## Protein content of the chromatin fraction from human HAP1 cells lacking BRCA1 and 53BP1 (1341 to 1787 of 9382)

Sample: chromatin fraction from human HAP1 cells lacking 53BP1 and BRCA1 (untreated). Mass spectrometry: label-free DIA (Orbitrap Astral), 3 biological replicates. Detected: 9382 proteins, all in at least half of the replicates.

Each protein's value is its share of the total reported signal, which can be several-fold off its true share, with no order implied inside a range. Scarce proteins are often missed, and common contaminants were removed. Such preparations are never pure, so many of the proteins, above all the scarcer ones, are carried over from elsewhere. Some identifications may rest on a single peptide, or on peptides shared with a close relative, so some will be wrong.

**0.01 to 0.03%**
• AASS, Alpha-aminoadipic semialdehyde synthase, mitochondrial
• ABLIM1, Actin-binding LIM protein 1
• ACACA, Acetyl-CoA carboxylase 1
• ACADVL, Very long-chain specific acyl-CoA dehydrogenase, mitochondrial
• ACOT13, Acyl-coenzyme A thioesterase 13
• ACSL3, Fatty acid CoA ligase Acsl3
• ADD1, Alpha-adducin
• ADISSP, Adipose-secreted signaling protein
• ADSL, Adenylosuccinate lyase
• AIMP1, Aminoacyl tRNA synthase complex-interacting multifunctional protein 1
• AK4, Adenylate kinase 4, mitochondrial
• AP1G1, AP-1 complex subunit gamma-1
• AP1M1, AP-1 complex subunit mu-1
• ARID1A, AT-rich interactive domain-containing protein 1A
• ARL6IP5, PRA1 family protein 3
• ARMC1, Armadillo repeat-containing protein 1
• ARPC1A, Actin-related protein 2/3 complex subunit 1A
• ASF1A, Histone chaperone ASF1A
• ATP5PO, ATP synthase peripheral stalk subunit OSCP, mitochondrial
• ATP6V1B2, V-type proton ATPase subunit B, brain isoform
• B2M, Beta-2-microglobulin
• BRI3BP, BRI3-binding protein
• BUD23, 18S rRNA (guanine-N(7))-methyltransferase
• CAB39, Calcium-binding protein 39
• CALD1, Caldesmon
• CAPN1, Calpain-1 catalytic subunit
• CASK, Peripheral plasma membrane protein CASK
• CASP3, Caspase-3
• CAT, Catalase
• CBX1, Chromobox protein homolog 1
• CCAR1, Cell division cycle and apoptosis regulator protein 1
• CCDC86, Coiled-coil domain-containing protein 86
• CD2AP, CD2-associated protein
• CD47, Leukocyte surface antigen CD47
• CELF1, CUGBP Elav-like family member 1
• CEPT1, Choline/ethanolaminephosphotransferase 1
• CHMP5, Charged multivesicular body protein 5
• CHORDC1, Cysteine and histidine-rich domain-containing protein 1
• CLNS1A, Methylosome subunit pICln
• CLTB, Clathrin light chain B
• CNN3/CNN2, Calponin-3
• COLGALT1, Procollagen galactosyltransferase 1
• COPS2, COP9 signalosome complex subunit 2
• COPS4, COP9 signalosome complex subunit 4
• CORO7, Coronin-7
• CPT1A, Carnitine O-palmitoyltransferase 1, liver isoform
• CREB1/ATF1/CREM, Cyclic AMP-responsive element-binding protein 1
• CSNK2A2, Casein kinase II subunit alpha'
• CTDSPL2, CTD small phosphatase-like protein 2
• CUL1, Cullin-1
• CWC15, Spliceosome-associated protein CWC15 homolog
• CYB5R3, NADH-cytochrome b5 reductase 3
• CYRIB, CYFIP-related Rac1 interactor B
• DAD1, Dolichyl-diphosphooligosaccharide--protein glycosyltransferase subunit DAD1
• DCTN2, Dynactin subunit 2
• DCUN1D4/DCUN1D5, DCN1-like protein 4
• DCXR, L-xylulose reductase
• DDAH1/DDAH2, N(G),N(G)-dimethylarginine dimethylaminohydrolase 1
• DDX18, ATP-dependent RNA helicase DDX18
• DDX24, ATP-dependent RNA helicase DDX24
• DENR, Density-regulated protein
• DFFA, DNA fragmentation factor subunit alpha
• DLG1, Disks large homolog 1
• DNAJA3, DnaJ homolog subfamily A member 3, mitochondrial
• DNAJB1, DnaJ homolog subfamily B member 1
• DNAJC2, DnaJ homolog subfamily C member 2
• DPP3, Dipeptidyl peptidase 3
• DYNC1I2, Cytoplasmic dynein 1 intermediate chain 2
• DYNC1LI1, Cytoplasmic dynein 1 light intermediate chain 1
• EBNA1BP2, Probable rRNA-processing protein EBP2
• EDC3, Enhancer of mRNA-decapping protein 3
• EFHD2, EF-hand domain-containing protein D2
• EIF1, Eukaryotic translation initiation factor 1
• EIF3M, Eukaryotic translation initiation factor 3 subunit M
• EMC2, ER membrane protein complex subunit 2
• ENAH, Protein enabled homolog
• ENDOG, Endonuclease G, mitochondrial
• EXOSC5, Exosome complex component RRP46
• EXOSC7, Exosome complex component RRP42
• EXOSC9, Exosome complex component RRP45
• FAH, Fumarylacetoacetase
• FAM98A, Protein FAM98A
• FDFT1, Squalene synthase
• FKBP9, Peptidyl-prolyl cis-trans isomerase FKBP9
• GALNT2, Polypeptide N-acetylgalactosaminyltransferase 2
• GAPVD1, GTPase-activating protein and VPS9 domain-containing protein 1
• GLRX5, Glutaredoxin-related protein 5, mitochondrial
• GNA14/GNA11/GNAQ, Guanine nucleotide-binding protein subunit alpha-14
• GNAS, Guanine nucleotide-binding protein G(s) subunit alpha isoforms short
• GNS, N-acetylglucosamine-6-sulfatase
• GORASP2, Golgi reassembly-stacking protein 2
• GOT1, Aspartate aminotransferase, cytoplasmic
• GTF3C1, General transcription factor 3C polypeptide 1
• HDGFL2/HDGFL3, Hepatoma-derived growth factor-related protein 2
• HDGFL3, Hepatoma-derived growth factor-related protein 3
• HIKESHI, Protein Hikeshi
• HK2, Hexokinase-2
• HMBS, Porphobilinogen deaminase
• HSD17B11, Estradiol 17-beta-dehydrogenase 11
• HSDL2, Hydroxysteroid dehydrogenase-like protein 2
• HSPA14, Heat shock 70 kDa protein 14
• HUWE1, E3 ubiquitin-protein ligase HUWE1
• IDI1, Isopentenyl-diphosphate Delta-isomerase 1
• IGBP1, Immunoglobulin-binding protein 1
• ILKAP, Integrin-linked kinase-associated serine/threonine phosphatase 2C
• IMPDH1, Inosine-5'-monophosphate dehydrogenase 1
• INTS11, Integrator complex subunit 11
• IPO4, Importin-4
• IST1, IST1 homolog
• KDM5B, Lysine-specific demethylase 5B
• KIF11, Kinesin-like protein KIF11
• KIF1A, Kinesin-like protein KIF1A
• KIF5C/KIF5B/KIF5A, Kinesin heavy chain isoform 5C
• KIFBP, KIF-binding protein
• LARP4, La-related protein 4
• LARS2, Leucine--tRNA ligase, mitochondrial
• LMNB1, Lamin-B1
• LYAR, Cell growth-regulating nucleolar protein
• LYRM7, Complex III assembly factor LYRM7
• MACROH2A2, Core histone macro-H2A.2
• MAPK1, Mitogen-activated protein kinase 1
• MAPK8/MAPK9/MAPK12/…, Mitogen-activated protein kinase 8
• MBD3, Methyl-CpG-binding domain protein 3
• MCMBP, Mini-chromosome maintenance complex-binding protein
• MCTS1, Malignant T-cell-amplified sequence 1
• MEAF6, Chromatin modification-related protein MEAF6
• MPHOSPH8, M-phase phosphoprotein 8
• MPP1, 55 kDa erythrocyte membrane protein
• MRPL11, Large ribosomal subunit protein uL11m
• MRPL19, Large ribosomal subunit protein bL19m
• MRPL28, Large ribosomal subunit protein bL28m
• MRPL46, Large ribosomal subunit protein mL46
• MRPS17, Small ribosomal subunit protein uS17m
• MRPS23, Small ribosomal subunit protein mS23
• MSH2, DNA mismatch repair protein Msh2
• MSI2, RNA-binding protein Musashi homolog 2
• MTMR11, Myotubularin-related protein 11
• NCAPD2, Condensin complex subunit 1
• NCAPG, Condensin complex subunit 3
• NCLN, BOS complex subunit NCLN
• NDUFA13, NADH dehydrogenase [ubiquinone] 1 alpha subcomplex subunit 13
• NDUFA4, Cytochrome c oxidase subunit NDUFA4
• NDUFA5, NADH dehydrogenase [ubiquinone] 1 alpha subcomplex subunit 5
• NFYB, Nuclear transcription factor Y subunit beta
• NFYC, Nuclear transcription factor Y subunit gamma
• NIPBL, Nipped-B-like protein
• NIPSNAP1, Protein NipSnap homolog 1
• NOL11, Nucleolar protein 11
• NOL9, Polynucleotide 5'-hydroxyl-kinase NOL9
• NPC2, NPC intracellular cholesterol transporter 2
• NRAS/KRAS, GTPase NRas
• NSUN2, RNA cytosine C(5)-methyltransferase NSUN2
• NUCB1, Nucleobindin-1
• NUDCD1, NudC domain-containing protein 1
• NUDT10/NUDT11, Diphosphoinositol polyphosphate phosphohydrolase 3-alpha
• NUP107, Nuclear pore complex protein Nup107
• NUP88, Nuclear pore complex protein Nup88
• NXN, Nucleoredoxin
• OGA, Protein O-GlcNAcase
• OPA1, Dynamin-like GTPase OPA1, mitochondrial
• PABPC4L/PABPC4, Polyadenylate-binding protein 4-like
• PAK2, Serine/threonine-protein kinase PAK 2
• PAPSS1, Bifunctional 3'-phosphoadenosine 5'-phosphosulfate synthase 1
• PCK2, Phosphoenolpyruvate carboxykinase [GTP], mitochondrial
• PDCD10, Programmed cell death protein 10
• PDCL3, Phosducin-like protein 3
• PFKM, ATP-dependent 6-phosphofructokinase, muscle type
• PITPNB, Phosphatidylinositol transfer protein beta isoform
• PLPBP, Pyridoxal phosphate homeostasis protein
• PLRG1, Pleiotropic regulator 1
• PLXNB2, Plexin-B2
• PNRC1, Proline-rich nuclear receptor coactivator 1
• POLA2, DNA polymerase alpha subunit B
• POLD2, DNA polymerase delta subunit 2
• POLE3, DNA polymerase epsilon subunit 3
• POLR1D, DNA-directed RNA polymerases I and III subunit RPAC2
• POLR2G, DNA-directed RNA polymerase II subunit RPB7
• POLR2L, DNA-directed RNA polymerases I, II, and III subunit RPABC5
• POLR3B, DNA-directed RNA polymerase III subunit RPC2
• PPME1, Protein phosphatase methylesterase 1
• PPP1R21, Protein phosphatase 1 regulatory subunit 21
• PPP4R3B/PPP4R3A, Serine/threonine-protein phosphatase 4 regulatory subunit 3B
• PPP5C, Serine/threonine-protein phosphatase 5
• PPP6R3, Serine/threonine-protein phosphatase 6 regulatory subunit 3
• PREP, Prolyl endopeptidase
• PRIM1, DNA primase small subunit
• PRKACA/PRKACB, cAMP-dependent protein kinase catalytic subunit alpha
• PRPF3, U4/U6 small nuclear ribonucleoprotein Prp3
• PRPF40A, Pre-mRNA-processing factor 40 homolog A
• PSMD7, 26S proteasome non-ATPase regulatory subunit 7
• PTCD3, Small ribosomal subunit protein mS39
• PTK7, Inactive tyrosine-protein kinase 7
• PTMS, Parathymosin
• PWP2, Periodic tryptophan protein 2 homolog
• RAB5A/RAB5C/RAB5B, Ras-related protein Rab-5A
• RABGGTB, Geranylgeranyl transferase type-2 subunit beta
• RANBP2, E3 SUMO-protein ligase RanBP2
• RAVER1, Ribonucleoprotein PTB-binding 1
• RB1, Retinoblastoma-associated protein
• RCOR3/RCOR1, REST corepressor 3
• RDH11, Retinol dehydrogenase 11
• REXO4, RNA exonuclease 4
• RFC4, Replication factor C subunit 4
• RFC5, Replication factor C subunit 5
• RNF114, E3 ubiquitin-protein ligase RNF114
• RNMT, mRNA cap guanine-N(7) methyltransferase
• RNPS1, RNA-binding protein with serine-rich domain 1
• RPA2, Replication protein A 32 kDa subunit
• RPRD1A, Regulation of nuclear pre-mRNA domain-containing protein 1A
• RRAGC/RRAGD, Ras-related GTP-binding protein C
• RRP36, Ribosomal RNA processing protein 36 homolog
• SCAF4/SCAF8, SR-related and CTD-associated factor 4
• SCG3, Secretogranin-3
• SCP2, Sterol carrier protein 2
• SEC24C, Protein transport protein Sec24C
• SEC63, Translocation protein SEC63 homolog
• SELENOH, Selenoprotein H
• SEPTIN11, Septin-11
• SF1, Splicing factor 1
• SGTA, Small glutamine-rich tetratricopeptide repeat-containing protein alpha
• SIGMAR1, Sigma non-opioid intracellular receptor 1
• SLC38A5, Sodium-coupled neutral amino acid transporter 5
• SMARCC2/SMARCC1, SWI/SNF complex subunit SMARCC2
• SMARCD2, SWI/SNF-related matrix-associated actin-dependent regulator of chromatin subfamily D member 2
• SMNDC1, Survival of motor neuron-related-splicing factor 30
• SNX2, Sorting nexin-2
• SNX6, Sorting nexin-6
• SON, Protein SON
• SOX2, Transcription factor SOX-2
• SPART, Spartin
• SPC24, Kinetochore protein Spc24
• SPCS3, Signal peptidase complex subunit 3
• STK39, STE20/SPS1-related proline-alanine-rich protein kinase
• STX7, Syntaxin-7
• SUCLA2, Succinate--CoA ligase [ADP-forming] subunit beta, mitochondrial
• SUGP2, SURP and G-patch domain-containing protein 2
• SUPT6H, Transcription elongation factor SPT6
• SYNGR2, Synaptogyrin-2
• TASOR, Protein TASOR
• TECR, Very-long-chain enoyl-CoA reductase
• TEX10, Testis-expressed protein 10
• THYN1, Thymocyte nuclear protein 1
• TIMM13, Mitochondrial import inner membrane translocase subunit Tim13
• TIMM44, Mitochondrial import inner membrane translocase subunit TIM44
• TIMM50, Mitochondrial import inner membrane translocase subunit TIM50
• TIPRL, TIP41-like protein
• TJP1, Tight junction protein 1
• TLN2, Talin-2
• TM9SF2, Transmembrane 9 superfamily member 2
• TMED9, Transmembrane emp24 domain-containing protein 9
• TMEM30A, Cell cycle control protein 50A
• TMOD3, Tropomodulin-3
• TPD52L2, Tumor protein D54
• TPP1, Tripeptidyl-peptidase 1
• TRIM25, E3 ubiquitin/ISG15 ligase TRIM25
• TRIP13, Pachytene checkpoint protein 2 homolog
• TUBB2B, Tubulin beta-2B chain
• TWF2, Twinfilin-2
• UBQLN2/UBQLN1, Ubiquilin-2
• UFD1, Ubiquitin recognition factor in ER-associated degradation protein 1
• UFM1, Ubiquitin-fold modifier 1
• UQCRC1, Cytochrome b-c1 complex subunit 1, mitochondrial
• UTP14C/UTP14A, U3 small nucleolar RNA-associated protein 14 homolog C
• UTP4, U3 small nucleolar RNA-associated protein 4 homolog
• WDR12, Ribosome biogenesis protein WDR12
• WDR43, WD repeat-containing protein 43
• WDR82, WD repeat-containing protein 82
• YKT6, Synaptobrevin homolog YKT6
• YTHDF2, YTH domain-containing family protein 2
• ZC3H14, Zinc finger CCCH domain-containing protein 14
• ZCCHC8, Zinc finger CCHC domain-containing protein 8

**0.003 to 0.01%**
• AASDHPPT, L-aminoadipate-semialdehyde dehydrogenase-phosphopantetheinyl transferase
• AGFG1, Arf-GAP domain and FG repeat-containing protein 1
• ALDH3A2, Aldehyde dehydrogenase family 3 member A2
• ANXA6, Annexin A6
• AP3M2/AP3M1, AP-3 complex subunit mu-2
• ATP5MF, ATP synthase F(0) complex subunit f, mitochondrial
• ATP5PB, ATP synthase peripheral stalk subunit b, mitochondrial
• ATP6V1B1/ATP6V1B2, V-type proton ATPase subunit B, kidney isoform
• AURKB, Aurora kinase B
• BAX, Apoptosis regulator BAX
• BCAP31, B-cell receptor-associated protein 31
• BCAS2, Pre-mRNA-splicing factor SPF27
• BCAT1, Branched-chain-amino-acid aminotransferase, cytosolic
• BCCIP, BRCA2 and CDKN1A-interacting protein
• BDH2, Dehydrogenase/reductase SDR family member 6
• BMS1, Ribosome biogenesis protein BMS1 homolog
• BOP1, Ribosome biogenesis protein BOP1
• BRD3, Bromodomain-containing protein 3
• BUD31, Protein BUD31 homolog
• CARS2, Probable cysteine--tRNA ligase, mitochondrial
• CCNB1, G2/mitotic-specific cyclin-B1
• CDK5RAP3, CDK5 regulatory subunit-associated protein 3
• CENPV, Centromere protein V
• CETN2, Centrin-2
• CLPB, Mitochondrial disaggregase
• COPS7A, COP9 signalosome complex subunit 7a
• CSTF3, Cleavage stimulation factor subunit 3
• CTBP1, C-terminal-binding protein 1
• CTH, Cystathionine gamma-lyase
• CTNNA2/CTNNA1, Catenin alpha-2
• CYC1, Cytochrome c1, heme protein, mitochondrial
• DCAF7, DDB1- and CUL4-associated factor 7
• DCK, Deoxycytidine kinase
• DDI2, Protein DDI1 homolog 2
• DDX49, Probable ATP-dependent RNA helicase DDX49
• DHX30, ATP-dependent RNA helicase DHX30
• DIAPH1, Protein diaphanous homolog 1
• DIS3, Exosome complex exonuclease RRP44
• DNTTIP2, Deoxynucleotidyltransferase terminal-interacting protein 2
• DSG2, Desmoglein-2
• EHD1/EHD3/EHD2, EH domain-containing protein 1
• EPS15L1, Epidermal growth factor receptor substrate 15-like 1
• ETHE1, Persulfide dioxygenase ETHE1, mitochondrial
• EXOSC10, Exosome complex component 10
• EXOSC8, Exosome complex component RRP43
• FAR1, Fatty acyl-CoA reductase 1
• FLAD1, FAD synthase
• FNDC10, Fibronectin type III domain-containing protein 10
• FTL, Ferritin light chain
• GABARAP/GABARAPL2/GABARAPL1, Gamma-aminobutyric acid receptor-associated protein
• GEMIN5, Gem-associated protein 5
• GGCT, Gamma-glutamylcyclotransferase
• GLG1, Golgi apparatus protein 1
• GLS, Glutaminase kidney isoform, mitochondrial
• GMFB, Glia maturation factor beta
• GNAI3, Guanine nucleotide-binding protein G(i) subunit alpha-3
• GOLPH3, Golgi phosphoprotein 3
• GOLT1B, Vesicle transport protein GOT1B
• GPX8, Probable glutathione peroxidase 8
• GSTZ1, Maleylacetoacetate isomerase
• HELLS, Lymphoid-specific helicase
• HINT2, Adenosine 5'-monophosphoramidase HINT2
• HMG20A, High mobility group protein 20A
• HMOX2, Heme oxygenase 2
• HSP90AA4P, Putative heat shock protein HSP 90-alpha A4
• IARS2, Isoleucine--tRNA ligase, mitochondrial
• IMP3, U3 small nucleolar ribonucleoprotein protein IMP3
• IMP4, U3 small nucleolar ribonucleoprotein protein IMP4
• IPO9, Importin-9
• KDM2A, Lysine-specific demethylase 2A
• KIF22, Kinesin-like protein KIF22
• LAMTOR1, Ragulator complex protein LAMTOR1
• LAMTOR4, Ragulator complex protein LAMTOR4
• LGALS3BP, Galectin-3-binding protein
• LPCAT1, Lysophosphatidylcholine acyltransferase 1
• LSM2, U6 snRNA-associated Sm-like protein LSm2
• MAGED2, Melanoma-associated antigen D2
• MAGT1, Dolichyl-diphosphooligosaccharide--protein glycosyltransferase subunit MAGT1
• MAK16, Protein MAK16 homolog
• MANBA/XPNPEP1, Beta-mannosidase
• MAP3K19, Mitogen-activated protein kinase kinase kinase 19
• MAPK3, Mitogen-activated protein kinase 3
• MAST4/MAST3/RPS6KA3/…, Microtubule-associated serine/threonine-protein kinase 4
• MGST1, Microsomal glutathione S-transferase 1
• MRPL1, Large ribosomal subunit protein uL1m
• MRPL12, Large ribosomal subunit protein bL12m
• MRPL38, Large ribosomal subunit protein mL38
• MRPL45, Large ribosomal subunit protein mL45
• MRPS2, Small ribosomal subunit protein uS2m
• MRPS24, Small ribosomal subunit protein uS3m
• MRPS27, Small ribosomal subunit protein mS27
• MRPS28, Small ribosomal subunit protein bS1m
• NCBP2, Nuclear cap-binding protein subunit 2
• NDUFAB1, Acyl carrier protein, mitochondrial
• NDUFS1, NADH-ubiquinone oxidoreductase 75 kDa subunit, mitochondrial
• NIFK, MKI67 FHA domain-interacting nucleolar phosphoprotein
• NIN/RRBP1, Ninein
• NOL6, Nucleolar protein 6
• NUP160, Nuclear pore complex protein Nup160
• NUP43, Nucleoporin Nup43
• NUP54, Nucleoporin p54
• NUP85, Nuclear pore complex protein Nup85
• OCIAD1, OCIA domain-containing protein 1
• ORMDL2/ORMDL1, ORM1-like protein 2
• OSBP, Oxysterol-binding protein 1
• PBDC1, Protein PBDC1
• PDE12, 2',5'-phosphodiesterase 12
• PDHX, Pyruvate dehydrogenase protein X component, mitochondrial
• PDLIM5, PDZ and LIM domain protein 5
• PEPD, Xaa-Pro dipeptidase
• PGP, Glycerol-3-phosphate phosphatase
• PGRMC2, Membrane-associated progesterone receptor component 2
• PLOD1, Procollagen-lysine,2-oxoglutarate 5-dioxygenase 1
• PLSCR1, Phospholipid scramblase 1
• POLR2D, DNA-directed RNA polymerase II subunit RPB4
• POLR2M, DNA-directed RNA polymerase II subunit GRINL1A, isoforms 4/5
• PPAN, Suppressor of SWI4 1 homolog
• PPP2CA, Serine/threonine-protein phosphatase 2A catalytic subunit alpha isoform
• PPP6C, Serine/threonine-protein phosphatase 6 catalytic subunit
• PSMB7, Proteasome subunit beta type-7
• PSME4, Proteasome activator complex subunit 4
• PTBP2, Polypyrimidine tract-binding protein 2
• PUM1/PUM2, Pumilio homolog 1
• PYCR2, Pyrroline-5-carboxylate reductase 2
• RAB5B, Ras-related protein Rab-5B
• RCL1, RNA 3'-terminal phosphate cyclase-like protein
• RER1, Protein RER1
• RFC3, Replication factor C subunit 3
• RGPD2/RANBP2, RANBP2-like and GRIP domain-containing protein 2
• RHEB, GTP-binding protein Rheb
• RPL7L1, Ribosomal protein uL30-like
• RPP38, Ribonuclease P protein subunit p38
• RPRD2, Regulation of nuclear pre-mRNA domain-containing protein 2
• RRP8, Ribosomal RNA-processing protein 8
• SART1, U4/U6.U5 tri-snRNP-associated protein 1
• SCCPDH, Saccharopine dehydrogenase-like oxidoreductase
• SCRN1, Secernin-1
• SDF4, 45 kDa calcium-binding protein
• SDHB, Succinate dehydrogenase [ubiquinone] iron-sulfur subunit, mitochondrial
• SH3PXD2B/SH3PXD2A, SH3 and PX domain-containing protein 2B
• SIN3A, Paired amphipathic helix protein Sin3a
• SKIC8, Superkiller complex protein 8
• SLC16A1, Monocarboxylate transporter 1
• SLC16A3, Monocarboxylate transporter 4
• SLC35B2, Adenosine 3'-phospho 5'-phosphosulfate transporter 1
• SLTM, SAFB-like transcription modulator
• SLX9, Ribosome biogenesis protein SLX9 homolog
• SMCHD1, Structural maintenance of chromosomes flexible hinge domain-containing protein 1
• SMS, Spermine synthase
• SNX5, Sorting nexin-5
• SRP72, Signal recognition particle subunit SRP72
• SRPK1, SRSF protein kinase 1
• STAG1, Cohesin subunit SA-1
• STIM1, Stromal interaction molecule 1
• SYMPK, Symplekin
• TARS2, Threonine--tRNA ligase, mitochondrial
• TM9SF3, Transmembrane 9 superfamily member 3
• TMA16, Translation machinery-associated protein 16
• TMEM43, Transmembrane protein 43
• TPP2, Tripeptidyl-peptidase 2
• TRIM22, E3 ubiquitin-protein ligase TRIM22
• TST, Thiosulfate sulfurtransferase
• TUBG1, Tubulin gamma-1 chain
• TXNDC9, Thioredoxin domain-containing protein 9
• UBXN7, UBX domain-containing protein 7
• UNC119B/UNC119, Protein unc-119 homolog B
• UQCRB, Cytochrome b-c1 complex subunit 7
• USP24, Ubiquitin carboxyl-terminal hydrolase 24
• USP9X, Ubiquitin carboxyl-terminal hydrolase 9X
• UTP11, Probable U3 small nucleolar RNA-associated protein 11
• UTP18, U3 small nucleolar RNA-associated protein 18 homolog
• WDHD1, WD repeat and HMG-box DNA-binding protein 1
• WDR36, WD repeat-containing protein 36
• YTHDC1, YTH domain-containing protein 1
• ZC3H15, Zinc finger CCCH domain-containing protein 15
• ZC3H18, Zinc finger CCCH domain-containing protein 18